Title: Homo sapiens Extracellular matrix protein 1 (ECM1) (entries 1 to 276 of 552)

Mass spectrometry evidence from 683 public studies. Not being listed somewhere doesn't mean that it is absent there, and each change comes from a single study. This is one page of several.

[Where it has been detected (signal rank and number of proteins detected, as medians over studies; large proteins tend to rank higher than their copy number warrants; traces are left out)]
semen [rank 46 of 1300 (2 studies, 23 to 69)]
buccal epithelial cells [rank 28 of 440 (1 study)]
mammary xenograft tumor (Homo sapiens with Mus musculus) [rank 130 of 8300 (1 study)]
seminal plasma [rank 36 of 460 (2 studies, 23 to 50)]
amniotic fluid cells [rank 150 of 1800 (3 studies, 130 to 670)]
esophagus [rank 190 of 2800 (6 studies, 88 to 1100)]
saliva (microbial community with Homo sapiens) [rank 130 of 1100 (1 study)]
esophageal epithelium [rank 200 of 2500 (1 study)]
cervix [rank 97 of 460 (1 study)]
uterine fluid [rank 240 of 2400 (1 study)]
aqueous humor [rank 140 of 740 (6 studies, 120 to 360)]
fingerprint skin [rank 40 of 57 (1 study)]
endometrial organoids [rank 170 of 1100 (1 study)]
skin epidermis [rank 83 of 240 (1 study)]
surgical drain fluid [rank 220 of 1700 (1 study)]
saliva [rank 150 of 770 (11 studies, middle half 130 to 270)]
epidermis [rank 160 of 820 (4 studies, 87 to 500)]
sputum [rank 240 of 1800 (3 studies, 120 to 1200)]
follicular fluid [rank 140 of 590 (2 studies, 120 to 160)]
cerebrospinal fluid [rank 160 of 720 (33 studies, middle half 120 to 220)]
stratum corneum [rank 360 of 3500 (1 study)]
bronchial epithelial cells (Homo sapiens with Severe acute respiratory syndrome coronavirus 2) [rank 440 of 5400 (1 study)]
gingival crevicular fluid (Homo sapiens with microbial community) [rank 300 of 2500 (1 study)]
bronchial epithelial cells (Homo sapiens with Severe acute respiratory syndrome-related coronavirus) [rank 450 of 5400 (1 study)]
drain fluid [rank 240 of 1500 (1 study)]
vitreous humor [rank 150 of 600 (4 studies, 100 to 260)]
aortic valve [rank 390 of 3800 (1 study)]
naive B cells [rank 280 of 1800 (1 study)]
bronchoalveolar lavage fluid (Homo sapiens with Severe acute respiratory syndrome coronavirus 2) [rank 180 of 720 (1 study)]
alveoli [rank 270 of 1400 (1 study)]
lymph node perfusate [rank 290 of 1500 (1 study)]
chorionic villus [rank 200 of 680 (1 study)]
intracranial artery [rank 160 of 420 (1 study)]
intervertebral disc [rank 300 of 1400 (1 study)]
wound fluid [rank 220 of 750 (1 study)]
sweat [rank 250 of 920 (2 studies, 240 to 250)]
hCMEC/D3 cells [rank 460 of 3200 (1 study)]
blood plasma [rank 150 of 350 (62 studies, middle half 140 to 180)]
maternal-fetal contact region [rank 290 of 1200 (1 study)]
epithelium overlying fibroblastic foci [rank 420 of 2500 (1 study)]
blood serum [rank 170 of 390 (24 studies, middle half 160 to 190)]
mitral valve [rank 470 of 3000 (1 study)]
carotid atherosclerotic plaque [rank 580 of 4400 (1 study)]
synovial fluid [rank 170 of 400 (2 studies, 150 to 200)]
pleura [rank 660 of 5500 (1 study)]
gingival crevicular fluid [rank 270 of 880 (1 study)]
small airway [rank 480 of 2600 (1 study)]
sonicate fluid [rank 410 of 1900 (2 studies, 360 to 460)]
exhaled breath condensate [rank 160 of 270 (1 study)]
carotid artery [rank 460 of 2200 (1 study)]
tubulointerstitium [rank 360 of 1300 (1 study)]
seroma fluid [rank 140 of 210 (1 study)]
inner annulus fibrosus [rank 320 of 970 (1 study)]
synovial membrane [rank 870 of 7000 (1 study)]
mural thrombus [rank 440 of 1700 (1 study)]
inner limiting membrane [rank 280 of 670 (1 study)]
NP/inner annulus fibrosus [rank 350 of 990 (1 study)]
kidney perfusate [rank 200 of 310 (1 study)]
bronchoalveolar lavage fluid [rank 500 of 1900 (4 studies, 300 to 3100)]
sperm [rank 660 of 3300 (8 studies, middle half 240 to 1200)]
blood plasma (Homo sapiens with Severe acute respiratory syndrome coronavirus 2) [rank 200 of 290 (1 study)]
OMM2.3 cells [rank 680 of 3300 (1 study)]
gastric tumor tissue [rank 470 of 1500 (1 study)]
urine [rank 510 of 1700 (8 studies, middle half 350 to 710)]
DKFZ-BT66 cells [rank 940 of 5700 (1 study)]
nucleus pulposus [rank 360 of 830 (1 study)]
organotypic epidermis [rank 1000 of 6700 (1 study)]
dental plaque (microbial community with Homo sapiens) [rank 630 of 2500 (1 study)]
epiretinal membrane [rank 450 of 1200 (1 study)]
honeycomb cyst airway [rank 800 of 3500 (1 study)]
skin [rank 730 of 2900 (11 studies, middle half 550 to 960)]
arterial media [rank 360 of 670 (1 study)]
jejunal enteroids [rank 1200 of 6700 (1 study)]
pancreatic stroma [rank 640 of 2000 (1 study)]
red blood cells [rank 310 of 460 (1 study)]
gastric tumor stroma [rank 580 of 1500 (1 study)]
skin dermal-epidermal junction [rank 460 of 920 (1 study)]
breast [rank 790 of 2600 (5 studies, 420 to 2800)]
B cells [rank 690 of 2000 (1 study)]
metastatic pancreatic ductal adenocarcinoma tumor [rank 1300 of 7000 (1 study)]
skin organoid epidermis [rank 1400 of 7100 (1 study)]
embryo [rank 570 of 1200 (1 study)]
subcutaneous adipose tissue [rank 1000 of 3600 (2 studies, 980 to 1000)]
nasal secretions [rank 640 of 1400 (1 study)]
head and neck squamous cell carcinoma tumor [rank 1600 of 9200 (1 study)]
thoracic aorta [rank 1400 of 6800 (1 study)]
MD55A3 cells [rank 1500 of 7700 (1 study)]
DKFZ-BT40 cells [rank 1300 of 5600 (1 study)]
dermal interstitial fluid [rank 630 of 1300 (1 study)]
craniopharyngioma [rank 1100 of 3600 (1 study)]
left atrium [rank 1400 of 5300 (1 study)]
exocrine pancreas parenchyma [rank 930 of 2500 (1 study)]
bronchial epithelial cells [rank 1300 of 4600 (2 studies, 620 to 1900)]
coronary artery [rank 570 of 880 (1 study)]
outer annulus fibrosus [rank 750 of 1500 (1 study)]
hepatic stellate cells [rank 1600 of 6400 (1 study)]
pancreatic tumor stroma [rank 860 of 1900 (1 study)]
intestinal epithelial cell monolayers [rank 1400 of 5500 (1 study)]
pancreatic tumor [rank 1400 of 5100 (4 studies, 1100 to 1600)]
LX-2 cells [rank 1700 of 7300 (2 studies, 1100 to 2300)]
CHP-212 cells [rank 870 of 1900 (1 study)]
melanoma [rank 1700 of 7300 (3 studies, 760 to 3500)]
thrombus [rank 850 of 1800 (2 studies, 670 to 1000)]
tear fluid [rank 1100 of 3000 (3 studies, 1100 to 1700)]
placental villi [rank 1200 of 3200 (1 study)]
dermal fibroblasts [rank 1600 of 5700 (8 studies, middle half 1100 to 1700)]
glomerulus [rank 840 of 1700 (4 studies, 250 to 1300)]
placental villi (Homo sapiens with Zika virus) [rank 1200 of 3200 (1 study)]
right atrium [rank 1500 of 5200 (2 studies)]
Purkinje cells [rank 1200 of 3400 (1 study)]
myoblasts [rank 1200 of 3400 (1 study)]
metastatic tumor [rank 980 of 2100 (1 study)]
meninges [rank 1200 of 3100 (1 study)]
enteroids [rank 1700 of 6300 (1 study)]
OMM2.5 cells [rank 1300 of 3400 (1 study)]
myoblasts (Homo sapiens with Zika virus) [rank 1300 of 3300 (1 study)]
gingival fibroblasts (Homo sapiens with Human alphaherpesvirus 1) [rank 1600 of 5200 (1 study)]
fibroblasts (Homo sapiens with Murine respirovirus) [rank 2000 of 7300 (1 study)]
epidermis of skin equivalent [rank 1400 of 3700 (1 study)]
HSMM-C3 cells [rank 1500 of 4100 (1 study)]
placenta barrier model [rank 1900 of 7000 (1 study)]
Tig120 fibroblasts [rank 1400 of 3500 (1 study)]
bone marrow stromal stem cells [rank 1400 of 3700 (1 study)]
melanoma tumor [rank 1300 of 2700 (1 study)]
transplanted colon organoids [rank 1700 of 4700 (1 study)]
ARPE-19 cells [rank 2200 of 8300 (1 study)]
liver metastasis [rank 2100 of 7000 (1 study)]
glomeruli [rank 980 of 1600 (3 studies, 190 to 1900)]
fibroblastic foci [rank 1100 of 2000 (2 studies, 880 to 1300)]
colon [rank 1900 of 5800 (2 studies, 500 to 3300)]
gingiva [rank 940 of 1400 (1 study)]
skeletal muscle fibers [rank 1100 of 1800 (5 studies, 470 to 1300)]
soleus muscle [rank 1700 of 4700 (2 studies, 1600 to 1900)]
platelets [rank 1500 of 3300 (6 studies, 870 to 2600)]
decidua [rank 1100 of 1900 (1 study)]
oral squamous cell carcinoma [rank 1700 of 4600 (1 study)]
choroid plexus organoids [rank 2100 of 6300 (1 study)]
skull [rank 1700 of 4200 (2 studies, 800 to 2600)]
ovarian tumor [rank 2200 of 7300 (3 studies, 1600 to 3300)]
RD cells (Homo sapiens with Enterovirus A71) [rank 1300 of 2600 (1 study)]
SK-MEL-28 cells [rank 2800 of 11000 (1 study)]
fibroblasts [rank 2200 of 6800 (5 studies, 1900 to 3700)]
breast tumor [rank 1600 of 3700 (6 studies, 910 to 3600)]
BJ-5ta cells [rank 2200 of 6400 (1 study)]
fibroblasts (Homo sapiens with human cytomegalovirus) [rank 2200 of 6600 (1 study)]
blood [rank 1600 of 3400 (1 study)]
OE19 cells [rank 1600 of 3200 (1 study)]
MRC-5 cells [rank 2100 of 5900 (1 study)]
blood platelets [rank 1400 of 2600 (2 studies, 1100 to 1700)]
1BR3-hTERT cells [rank 2400 of 7400 (1 study)]
thyroid gland [rank 1800 of 4100 (2 studies, 1600 to 2100)]
heart [rank 1900 of 4300 (2 studies, 1000 to 2800)]
HFF-1 cells (Homo sapiens with Human betaherpesvirus 5) [rank 2100 of 5100 (1 study)]
monocyte-derived macrophages [rank 2200 of 5800 (4 studies, 800 to 3300)]
lung [rank 2200 of 5800 (5 studies, 1100 to 2400)]
Kasumi-1 cells [rank 2000 of 4500 (3 studies, 1800 to 3100)]
dental pulp stem cells [rank 2000 of 4400 (1 study)]
THP-1 cells [rank 2100 of 4800 (12 studies, middle half 1500 to 2600)]
prostate cancer cells [rank 1300 of 2000 (1 study)]
femoral artery [rank 1800 of 3600 (1 study)]
HFFF-TERT fibroblasts [rank 2500 of 6900 (2 studies, 2300 to 2700)]
occipital artery [rank 2000 of 4200 (1 study)]
BT40 cells [rank 2100 of 4600 (1 study)]
iPSC-derived macrophages [rank 2600 of 7200 (2 studies, 2000 to 3200)]
HFFF-TERT fibroblasts (Homo sapiens with Vaccinia virus) [rank 2600 of 6900 (2 studies, 2500 to 2600)]
skeletal muscle [rank 2100 of 4700 (3 studies, 1200 to 2800)]
MRC-5 cells (Homo sapiens with Simian adenovirus Y25 with Severe acute respiratory syndrome coronavirus 2) [rank 2400 of 5900 (1 study)]
peripheral blood mononuclear cells [rank 2500 of 6300 (3 studies, 1200 to 2800)]
colon goblet cells [rank 2600 of 6800 (1 study)]
kidney [rank 2100 of 4500 (3 studies, 1900 to 2800)]
synovial fibroblasts [rank 2000 of 4100 (2 studies, 1500 to 2600)]
HFFF2 cells (Homo sapiens with Human betaherpesvirus 5) [rank 2600 of 6800 (1 study)]
tumor [rank 2500 of 6200 (1 study)]
THP-1 macrophages [rank 2400 of 5500 (7 studies, 810 to 3100)]
cultured adipocytes [rank 2500 of 6000 (1 study)]
451Lu cells [rank 2000 of 4000 (1 study)]
pancreatic neuroendocrine neoplasm [rank 2700 of 7000 (1 study)]
tonsil [rank 2300 of 5000 (1 study)]
RH36 cells [rank 2200 of 4300 (1 study)]
myocardium [rank 1800 of 2800 (1 study)]
liver [rank 2400 of 5300 (7 studies, 1200 to 3500)]
muscle-tendon tissue [rank 1800 of 3000 (1 study)]
THP-1 cells (Homo sapiens with Semliki Forest virus) [rank 2400 of 4900 (1 study)]
temporal artery [rank 2200 of 4200 (1 study)]
colon organoids [rank 2900 of 7500 (1 study)]
foreskin fibroblasts [rank 2400 of 5100 (2 studies, 1700 to 3100)]
QH cells [rank 2100 of 3500 (1 study)]
ovarian carcinoma [rank 2300 of 4400 (1 study)]
mesenchymal stem cells [rank 2900 of 6900 (2 studies, 2100 to 3700)]
HaCaT cells [rank 3000 of 7500 (4 studies, 1700 to 5700)]
kidney tubules [rank 2500 of 5000 (1 study)]
skin fibroblasts [rank 2300 of 4300 (6 studies, 510 to 2800)]
liver spheroids [rank 2700 of 5900 (1 study)]
kidney tubulointerstitium [rank 2900 of 6800 (1 study)]
intermediate monocytes [rank 2300 of 4100 (1 study)]
fibroblasts (Homo sapiens with Human betaherpesvirus 5) [rank 3000 of 6900 (1 study)]
OVCAR-8 cells [rank 3000 of 6600 (1 study)]
HFFF-TERT fibroblasts (Homo sapiens with Human betaherpesvirus 5) [rank 3000 of 7000 (2 studies, 2100 to 4000)]
HFF-1 cells [rank 3100 of 7200 (2 studies, 2600 to 3700)]
colorectal tumor [rank 3300 of 8000 (2 studies, 3100 to 3600)]
lung tumor [rank 3100 of 6800 (2 studies, 2700 to 3500)]
pancreatic tumor epithelium [rank 2100 of 3200 (1 study)]
HLE-B3 cells [rank 2500 of 4600 (1 study)]
urinary bladder [rank 2600 of 4600 (1 study)]
EA.hy926 cells [rank 3400 of 7900 (2 studies)]
nasal mucosa [rank 2400 of 4000 (1 study)]
mesangial cells [rank 3200 of 6800 (1 study)]
olfactory mucosa [rank 2200 of 3300 (1 study)]
IMR-90 cells [rank 3400 of 7500 (1 study)]
left ventricle [rank 2900 of 5600 (4 studies, 2400 to 3300)]
H441 cells [rank 3400 of 7600 (1 study)]
HaCaT cells (Homo sapiens with Human alphaherpesvirus 1) [rank 3200 of 6600 (1 study)]
right atrial appendage [rank 2500 of 3900 (1 study)]
glioblastoma [rank 3600 of 8300 (2 studies, 1500 to 5800)]
K562 cells [rank 3600 of 7900 (6 studies, 2600 to 5500)]
HFFF-TERT fibroblasts (Homo sapiens with human cytomegalovirus) [rank 3100 of 5800 (1 study)]
pancreatic duct-like organoids [rank 2700 of 4200 (1 study)]
THP-1 macrophages (Homo sapiens with Vaccinia virus) [rank 3600 of 7200 (1 study)]
osteoblasts [rank 3600 of 7100 (1 study)]
MDA-MB-468 cells [rank 4400 of 11000 (1 study)]
cardiac fibroblasts [rank 2700 of 3900 (1 study)]
trophoblast stem cells [rank 3200 of 5200 (2 studies, 2200 to 4200)]
HFFF2 cells [rank 3600 of 6700 (1 study)]
granulosa cells [rank 3400 of 5700 (1 study)]
Hs 578T cells [rank 3400 of 5800 (1 study)]
valve interstitial cells [rank 4000 of 7600 (1 study)]
LM2 cells [rank 3900 of 7400 (1 study)]
liver sinusoidal endothelial cells [rank 3800 of 6800 (1 study)]
1321N1 cells [rank 4800 of 11000 (1 study)]
RD cells [rank 4100 of 7700 (2 studies, 3300 to 4900)]
myotubes [rank 3200 of 4800 (1 study)]
vertebra [rank 3500 of 5700 (1 study)]
brain [rank 3800 of 6300 (1 study)]
microglia [rank 4100 of 7200 (1 study)]
LS1034 cells [rank 4300 of 7900 (1 study)]
jejunal mucosa [rank 3900 of 6400 (1 study)]
interventricular septum [rank 3600 of 5400 (1 study)]
medulloblastoma tumor [rank 4400 of 8300 (1 study)]
lentoid bodies [rank 4500 of 8700 (1 study)]
A375 cells [rank 3600 of 5200 (1 study)]
substantia nigra [rank 3600 of 5200 (1 study)]
LPS141 cells [rank 4100 of 6600 (1 study)]
MelJuSo cells [rank 4100 of 6700 (1 study)]
MDA-MB-231 cells [rank 4400 of 7700 (7 studies, 2100 to 5800)]
Ewing sarcoma cells [rank 4300 of 7300 (1 study)]
N/TERT-1 keratinocytes [rank 4200 of 6900 (1 study)]
medulloblastoma [rank 4500 of 7700 (2 studies, 4300 to 4600)]
K029A cells [rank 4200 of 6600 (1 study)]
pancreas [rank 4100 of 6300 (2 studies, 4000 to 4200)]
HT-1080 cells [rank 4900 of 8900 (1 study)]
SW1990 cells [rank 4500 of 7000 (1 study)]
kidney tubular epithelial cells [rank 5200 of 9200 (1 study)]
TIG-3 cells [rank 4400 of 6700 (1 study)]
U2OS cells [rank 5000 of 8100 (4 studies, 3800 to 5200)]
WM239A cells [rank 4700 of 7200 (1 study)]
U1 cells (Homo sapiens with Human immunodeficiency virus 1) [rank 4500 of 6400 (1 study)]
bone marrow mesenchymal stem cells [rank 4700 of 7100 (1 study)]
iPSC-derived midbrain progenitor cells [rank 4600 of 6700 (1 study)]
hTERT RPE-1 cells [rank 5000 of 7800 (2 studies, 4300 to 5600)]
RKO cells [rank 4800 of 7300 (3 studies, 1100 to 4900)]
HEK293 cells [rank 6000 of 11000 (1 study)]
A-498 cells [rank 5000 of 7400 (1 study)]
SH-SY5Y cells [rank 5400 of 8400 (1 study)]
cholangiocytes [rank 5100 of 7500 (1 study)]
embryoid bodies [rank 5600 of 9000 (1 study)]
NB1 cells [rank 5500 of 8300 (2 studies, 4400 to 6600)]
embryonic stem cells [rank 6000 of 9000 (1 study)]
NCI-H660 cells [rank 6200 of 9500 (1 study)]
LS180 cells [rank 6600 of 11000 (1 study)]
Merkel cell carcinoma xenograft tumor (Homo sapiens with Mus musculus) [rank 7200 of 11000 (1 study)]

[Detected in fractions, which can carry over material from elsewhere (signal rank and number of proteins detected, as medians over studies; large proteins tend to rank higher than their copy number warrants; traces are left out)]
HS-5 cells, culture medium [rank 22 of 1900 (1 study)]
HaCaT cells, culture medium [rank 22 of 1100 (3 studies, 7 to 40)]
colorectal cancer organoids, culture medium [rank 43 of 3700 (1 study)]
dental pulp stem cells, culture medium [rank 46 of 2300 (1 study)]
mesenchymal stem cells, culture medium [rank 34 of 950 (1 study)]
bone marrow mesenchymal stromal cells, culture medium [rank 50 of 1900 (1 study)]